## DHCR24 (24-dehydrocholesterol reductase), Gallus gallus [A0A8V0ZY51]

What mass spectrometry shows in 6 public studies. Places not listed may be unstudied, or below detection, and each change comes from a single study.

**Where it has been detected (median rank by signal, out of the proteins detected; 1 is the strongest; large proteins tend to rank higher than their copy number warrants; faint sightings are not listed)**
DT40 cells	#1200 of 5100 (2 studies, 1100 to 1300)
liver	#1300 of 5300 (1 study)
chondrogenic micromass culture	#1600 of 5900 (1 study)
midbrain	#2700 of 5800 (1 study)
brain	#3100 of 6300 (1 study)